# Sus scrofa PADI4 – Protein-arginine deiminase [F1SUR0]

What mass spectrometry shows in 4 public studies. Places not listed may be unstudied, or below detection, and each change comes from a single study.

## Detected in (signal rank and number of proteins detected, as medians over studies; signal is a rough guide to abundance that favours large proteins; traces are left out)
- airway leukocytes [no. 1500 of 2400 (1 study)]
- lung [no. 3000 of 4600 (1 study)]
- lung [no. 4000 of 6100 (1 study)]
- pancreatic ductal organoids [no. 5300 of 8300 (1 study)]